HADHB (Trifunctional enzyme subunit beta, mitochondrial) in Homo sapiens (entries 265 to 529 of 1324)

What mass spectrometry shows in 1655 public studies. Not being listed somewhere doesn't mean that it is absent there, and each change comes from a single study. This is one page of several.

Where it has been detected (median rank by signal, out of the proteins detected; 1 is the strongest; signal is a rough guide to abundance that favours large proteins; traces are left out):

dermis — #190 of 2300 (3 studies, 170 to 220)
granulosa cells — #260 of 4000 (4 studies, 210 to 300)
adrenal medulla — #200 of 2400 (1 study)
D283 Med cells — #400 of 9600 (1 study)
hepatic stellate cells — #330 of 6400 (1 study)
skull bone marrow — #270 of 4300 (1 study)
bone marrow plasma cells — #290 of 4900 (2 studies, 120 to 460)
MDA-MB-435 cells — #180 of 2000 (1 study)
1321N1 cells — #430 of 11000 (1 study)
A549 cells — #330 of 6200 (32 studies, middle half 250 to 490)
pancreas — #250 of 3600 (6 studies, 98 to 780)
ovarian tumor — #360 of 7300 (3 studies, 260 to 530)
MIA PaCa-2 cells — #300 of 5100 (13 studies, middle half 290 to 460)
cerebellum — #260 of 3700 (5 studies, 220 to 490)
CD4+ CAR-T cells — #300 of 5100 (1 study)
colon — #280 of 4300 (9 studies, middle half 190 to 340)
LP-1 cells — #380 of 8100 (1 study)
THP-1 cells — #280 of 4400 (20 studies, middle half 220 to 330)
SK-N-BE(2) cells (Homo sapiens with Human alphaherpesvirus 3) — #320 of 5600 (1 study)
KM12C cells — #350 of 6800 (1 study)
SW1463 cells — #390 of 8600 (1 study)
VCaP cells — #340 of 6300 (2 studies, 240 to 440)
premotor cortex — #260 of 3700 (1 study)
memory T cells — #320 of 5500 (1 study)
lung alveoli — #180 of 1700 (1 study)
gingival fibroblasts (Homo sapiens with Human alphaherpesvirus 1) — #310 of 5200 (1 study)
PL-21 cells — #330 of 5700 (1 study)
internal thoracic artery endothelial cells — #240 of 3000 (1 study)
SGBS preadipocytes — #220 of 2600 (1 study)
H1792 cells — #230 of 2900 (1 study)
monocyte-derived mature dendritic cells (Homo sapiens with Human alphaherpesvirus 2) — #270 of 3900 (1 study)
A549-hACE2 cells (Homo sapiens with Severe acute respiratory syndrome coronavirus 2) — #350 of 6700 (1 study)
epithelium overlying fibroblastic foci — #220 of 2500 (1 study)
22Rv1 cells — #310 of 5100 (9 studies, middle half 240 to 410)
Ishikawa cells — #320 of 5400 (2 studies, 260 to 380)
U2OS cells — #300 of 4800 (20 studies, middle half 240 to 370)
gastric tumor stroma — #170 of 1500 (1 study)
LNCaP cells — #310 of 5000 (8 studies, middle half 290 to 360)
KM12 cells — #330 of 5500 (2 studies, 190 to 460)
aortic endothelial cells — #350 of 6100 (2 studies, 340 to 350)
SK-N-BE(2) cells — #360 of 6600 (2 studies, 270 to 450)
anterior lens capsule — #330 of 5500 (1 study)
dermal fibroblasts — #320 of 5300 (10 studies, middle half 270 to 440)
peripheral blood mononuclear cells — #340 of 5900 (5 studies, 45 to 470)
SNU-C5 cells (Homo sapiens with Escherichia coli) — #430 of 9100 (1 study)
CA1 region of hippocampus — #330 of 5300 (1 study)
HLE-B3 cells — #300 of 4600 (1 study)
fibroblasts — #340 of 5700 (6 studies, 170 to 610)
92-1 cells — #240 of 2900 (1 study)
THP-1 cells (Homo sapiens with Mycobacterium marinum) — #250 of 3100 (1 study)
patient-derived glioblastoma cells — #290 of 4100 (1 study)
monocytes — #240 of 2900 (4 studies, 89 to 350)
sonicate fluid — #240 of 2700 (1 study)
vertebra — #340 of 5700 (1 study)
alveoli — #170 of 1400 (1 study)
glioblastoma — #260 of 3400 (8 studies, middle half 210 to 310)
hCMEC/D3 cells — #340 of 5500 (2 studies, 270 to 400)
neuroepithelial stem cells — #260 of 3200 (1 study)
subcutaneous adipose tissue — #250 of 3100 (4 studies, 160 to 610)
visceral adipose tissue — #220 of 2300 (3 studies, 150 to 330)
HUVEC — #360 of 6000 (7 studies, 250 to 500)
bone marrow — #290 of 3800 (2 studies, 250 to 320)
iPSC-derived cardiac cells — #380 of 6800 (1 study)
CD4+ T cells — #240 of 2700 (5 studies, 170 to 440)
iPSC-derived astrocytes (Homo sapiens with JC polyomavirus) — #400 of 7600 (1 study)
SNU-C5 cells — #420 of 8000 (1 study)
H441 cells — #410 of 7600 (3 studies, 250 to 830)
mammary xenograft tumor (Homo sapiens with Mus musculus) — #420 of 8100 (1 study)
BT-474 cells — #360 of 5800 (4 studies, 170 to 570)
DKFZ-BT40 cells — #360 of 5600 (1 study)
PNT1A cells — #350 of 5300 (1 study)
colorectal cancer organoids — #320 of 4600 (4 studies, 130 to 1000)
OE19 cells — #270 of 3200 (1 study)
HCCLM3 cells — #360 of 5800 (1 study)
OMM2.5 cells — #280 of 3400 (1 study)
LS180 cells — #500 of 11000 (1 study)
rectal cancer — #300 of 4000 (1 study)
DAOY cells — #370 of 5900 (2 studies, 360 to 380)
skin fibroblasts — #300 of 3900 (10 studies, middle half 160 to 400)
RMG-1 cells — #240 of 2500 (1 study)
paraganglioma — #280 of 3500 (1 study)
prostate cancer cells — #320 of 4500 (4 studies, 56 to 820)
HCC1937 cells — #310 of 4100 (1 study)
MCF10A cells — #280 of 3400 (11 studies, middle half 220 to 310)
MDA-MB-468 cells — #360 of 5600 (5 studies, 260 to 520)
giant cell tumor of bone cells — #410 of 7000 (1 study)
AGS cells — #350 of 5300 (3 studies, 300 to 570)
bone marrow mesenchymal stem cells — #310 of 4000 (3 studies, 290 to 610)
epidermis — #210 of 1900 (5 studies, 110 to 370)
mesenchymal stem cells — #340 of 4800 (4 studies, 120 to 600)
CHLA-266 cells — #250 of 2700 (1 study)
perirhinal cortex — #340 of 4900 (1 study)
Huh7 cells — #410 of 7000 (12 studies, middle half 270 to 530)
neural stem cells — #450 of 8400 (2 studies, 430 to 460)
SK-N-SH cells — #280 of 3300 (1 study)
NCI-H660 cells — #470 of 9500 (1 study)
Purkinje cells — #280 of 3400 (1 study)
duodenum — #180 of 1300 (2 studies, 97 to 260)
HMC3 cells — #440 of 8100 (2 studies, 380 to 500)
RPMI-8226 cells — #340 of 4900 (3 studies, 190 to 420)
bone marrow stromal cells — #260 of 2800 (2 studies, 240 to 280)
KCNR cells — #460 of 8700 (1 study)
SH-SY5Y cells — #420 of 7100 (15 studies, middle half 350 to 460)
SCC13 cells — #330 of 4400 (1 study)
NCI-H23 cells — #370 of 5400 (2 studies, 94 to 640)
AMO-1 cells — #310 of 3900 (2 studies, 300 to 320)
KBM-7 cells — #430 of 7500 (1 study)
3D bone model — #290 of 3300 (1 study)
JHOC-5 cells — #420 of 6900 (2 studies, 280 to 560)
A431 cells — #400 of 6200 (4 studies, 270 to 650)
U-937 cells — #350 of 4900 (7 studies, 240 to 680)
colon mucosa — #310 of 3700 (4 studies, 260 to 530)
U1 cells (Homo sapiens with Human immunodeficiency virus 1) — #410 of 6400 (1 study)
Hep3B2.1-7 cells — #410 of 6600 (1 study)
melanoma — #440 of 7300 (3 studies, 240 to 1600)
RKO cells — #370 of 5200 (9 studies, middle half 320 to 450)
cortical organoids — #360 of 4900 (4 studies, 260 to 830)
placenta barrier model — #430 of 7000 (1 study)
CD8+ CAR-T cells — #410 of 6400 (1 study)
coronary artery endothelial cells — #320 of 3900 (4 studies, 290 to 360)
NCI-H838 cells — #290 of 3100 (1 study)
cultured cancer cells — #480 of 8300 (1 study)
mesangial cells — #430 of 6800 (1 study)
colorectal tumor — #330 of 4000 (5 studies, 140 to 390)
iPSC-derived midbrain dopaminergic neurons — #430 of 6800 (2 studies, 340 to 520)
intestinal epithelial cell monolayers — #390 of 5500 (1 study)
CD8+ T cell clones — #280 of 2800 (1 study)
HFFF-TERT fibroblasts — #430 of 6900 (2 studies, 320 to 550)
breast — #250 of 2300 (6 studies, 230 to 410)
monocyte-derived dendritic cells — #240 of 2100 (1 study)
H4 neuroglioma cells — #310 of 3500 (1 study)
pancreatic ductal adenocarcinoma xenograft (Homo sapiens with Mus musculus) — #280 of 2800 (1 study)
metastatic pancreatic ductal adenocarcinoma tumor — #440 of 7000 (1 study)
SK-MEL-239 cells — #360 of 4700 (1 study)
brain parenchyma — #130 of 570 (1 study)
anus — #270 of 2600 (1 study)
H1299 cells — #450 of 7300 (3 studies, 66 to 620)
HBEC3-KT cells — #360 of 4600 (1 study)
QH cells — #320 of 3500 (1 study)
iPSC-derived retinal pigment epithelium — #460 of 7600 (1 study)
PC-3 cells — #410 of 5800 (10 studies, middle half 380 to 430)
SCC-25 cells — #310 of 3300 (1 study)
pleura — #400 of 5500 (1 study)
olfactory bulb — #300 of 3000 (2 studies, 220 to 380)
SK-N-SH cells (Homo sapiens with Japanese encephalitis virus) — #300 of 3200 (1 study)
enteroids — #430 of 6300 (1 study)
Huh7 cells (Homo sapiens with Severe acute respiratory syndrome coronavirus 2) — #420 of 5900 (2 studies, 370 to 460)
HFFF-TERT fibroblasts (Homo sapiens with Vaccinia virus) — #450 of 6900 (2 studies, 340 to 570)
endothelial cells — #280 of 2700 (2 studies, 180 to 380)
A673 cells — #420 of 5900 (2 studies, 340 to 500)
lens — #170 of 980 (1 study)
U-87 MG cells — #390 of 5200 (4 studies, 350 to 460)
Huh1 cells — #420 of 5900 (2 studies, 410 to 430)
prefrontal cortex — #390 of 5000 (2 studies, 330 to 440)
cerebral arteries — #110 of 430 (1 study)
HSC-6 cells — #310 of 3200 (1 study)
breast tumor — #310 of 3200 (9 studies, middle half 190 to 340)
LX-2 cells — #470 of 7300 (2 studies, 360 to 590)
SK-N-SH cells (Homo sapiens with West Nile virus) — #310 of 3200 (1 study)
ovarian clear cell carcinoma cells — #430 of 6100 (1 study)
PL45 cells — #280 of 2500 (1 study)
naive T cells — #410 of 5400 (1 study)
intrahepatic cholangiocarcinoma cell lines — #290 of 2700 (1 study)
type 2 skeletal muscle fibers — #240 of 1900 (1 study)
NALM-6 cells — #500 of 8100 (1 study)
Panc-1 cells — #410 of 5300 (9 studies, middle half 370 to 500)
HD-MB03 cells — #370 of 4300 (2 studies, 260 to 480)
colon organoids — #330 of 3300 (3 studies, 320 to 640)
SNU-423 cells — #460 of 6600 (1 study)
glioblastoma stem cells — #310 of 2900 (2 studies, 220 to 400)
LS1034 cells — #500 of 7900 (1 study)
naive B cells — #330 of 3300 (2 studies, 320 to 330)
carotid atherosclerotic plaque — #310 of 3000 (2 studies, 210 to 420)
cartilage chondrocytes — #320 of 3100 (1 study)
thyroid gland — #360 of 4000 (3 studies, 220 to 410)
K562 cells — #440 of 5900 (24 studies, middle half 360 to 510)
bile duct — #300 of 2800 (2 studies, 82 to 520)
epidermis of skin equivalent — #350 of 3700 (1 study)
OV81.2 cells — #490 of 7200 (1 study)
OCI-AML2 cells — #420 of 5200 (2 studies, 240 to 600)
SeAx cells — #340 of 3500 (1 study)
RC-K8 cells — #510 of 7800 (1 study)
KM12SM cells — #480 of 6700 (1 study)
skeletal muscle myotubes — #340 of 3400 (2 studies, 280 to 400)
EOL-1 cells — #450 of 5900 (1 study)
SKOV3-IP1 cells — #460 of 6300 (1 study)
prostate — #290 of 2500 (5 studies, 130 to 690)
2102Ep cells — #330 of 3200 (1 study)
brain capillary — #120 of 390 (1 study)
293T cells (Homo sapiens with Severe acute respiratory syndrome coronavirus 2) — #520 of 7600 (1 study)
skin dermal-epidermal junction — #180 of 920 (1 study)
breast cell lines — #290 of 2300 (1 study)
cardiac fibroblasts — #340 of 3200 (2 studies, 250 to 420)
BE(2)-C cells — #440 of 5400 (2 studies, 220 to 660)
SIG-M5 cells — #460 of 5800 (1 study)
cerebral cortex — #440 of 5500 (5 studies, 310 to 770)
H292 cells — #250 of 1700 (1 study)
MOLM-13 cells — #420 of 4800 (4 studies, 320 to 860)
sensorimotor cortex — #340 of 3200 (1 study)
motor cortex — #340 of 3000 (1 study)
choroid plexus organoids — #480 of 6300 (1 study)
SW480 cells — #490 of 6500 (9 studies, middle half 470 to 650)
OPM-2 cells — #550 of 8100 (1 study)
HGEK-16 gingival keratinocytes (Homo sapiens with Aggregatibacter actinomycetemcomitans) — #350 of 3300 (1 study)
umbilical vein endothelial cells — #390 of 4100 (6 studies, 100 to 670)
SUM159PT cells — #450 of 5600 (6 studies, 300 to 2800)
iPSC-derived endothelial cells — #500 of 6700 (1 study)
MCF7 cells — #400 of 4200 (37 studies, middle half 290 to 560)
WM-266-4 cells — #300 of 2500 (1 study)
pancreatic tumor — #440 of 5100 (4 studies, 360 to 450)
HFF-1 cells — #420 of 4700 (4 studies, 290 to 580)
temporal cortex — #430 of 4800 (2 studies, 360 to 500)
coronary artery smooth muscle cells — #370 of 3600 (2 studies, 300 to 440)
A1847 cells — #410 of 4400 (1 study)
lung airway cells — #240 of 1500 (1 study)
colon submucosa/wall — #340 of 3000 (1 study)
SCaBER cells — #460 of 5400 (1 study)
UPMD2 cells — #350 of 3200 (1 study)
keratinocytes — #400 of 4100 (6 studies, 200 to 580)
cerebellar cortex — #240 of 1500 (1 study)
Kasumi-1 cells — #420 of 4500 (3 studies, 210 to 440)
oral squamous cell carcinoma — #430 of 4600 (1 study)
fibroblastic foci — #280 of 2000 (2 studies, 240 to 330)
ARPE-19 cells — #510 of 6600 (2 studies, 350 to 680)
chorionic villi — #210 of 1100 (2 studies, 110 to 320)
BPH1 cells — #250 of 1600 (1 study)
HEL cells — #470 of 5500 (1 study)
ascending colon — #300 of 2300 (1 study)
iPSC-derived dopaminergic neurons — #600 of 8800 (1 study)
SK-N-BE(2)-C cells — #440 of 4700 (1 study)
nasal mucosa — #310 of 2400 (2 studies, 220 to 400)
articular cartilage — #400 of 3800 (2 studies, 260 to 530)
tumor pericytes — #480 of 5600 (1 study)
HGEK-16 gingival keratinocytes — #360 of 3100 (1 study)
HGEK-16 gingival keratinocytes (Homo sapiens with Aggregatibacter aphrophilus) — #370 of 3300 (1 study)
hippocampus — #410 of 4100 (4 studies, 330 to 540)
SK-MEL-2 cells — #520 of 6600 (1 study)
KG-1 cells — #500 of 6000 (1 study)
T47D cells — #420 of 4300 (8 studies, middle half 310 to 560)
diffuse intrinsic pontine glioma cells — #330 of 2600 (1 study)
regulatory T cells — #360 of 3100 (1 study)
MAST109 cells — #610 of 8700 (1 study)
293T cells — #480 of 5400 (2 studies, 460 to 500)
KMS-34 cells — #450 of 4700 (1 study)
HPAF-II cells — #340 of 2700 (3 studies, 260 to 460)
A549-ACE2 cells (Homo sapiens with Severe acute respiratory syndrome coronavirus 2) — #500 of 5700 (3 studies, 410 to 570)
NUGC cells — #310 of 2200 (1 study)
CHME3 cells — #410 of 3800 (1 study)
Caco-2 cells — #440 of 4500 (7 studies, 72 to 1500)
HaCaT cells — #320 of 2300 (10 studies, middle half 230 to 450)
induced regulatory T cells — #390 of 3500 (1 study)
Caki-2 cells — #380 of 3300 (1 study)
aortic smooth muscle cells — #480 of 5300 (1 study)
mature scar — #250 of 1400 (1 study)
jejunal enteroids — #550 of 6700 (1 study)
differentiated SH-SY5Y cells — #240 of 1300 (1 study)
HFF cells infected with parasites (Toxoplasma gondii with Homo sapiens) — #420 of 4000 (1 study)
BT40 cells — #460 of 4600 (1 study)
lung — #370 of 3100 (11 studies, middle half 240 to 430)
A549 cells (Homo sapiens with Influenza B virus) — #490 of 5300 (1 study)
MDA-MB-415 cells — #420 of 4000 (1 study)
iPSC-derived neuronal cells — #580 of 7600 (1 study)
neuroblastoma cells — #350 of 2700 (2 studies, 340 to 350)
bone marrow reticulocytes — #280 of 1700 (1 study)
lentoid bodies — #630 of 8700 (1 study)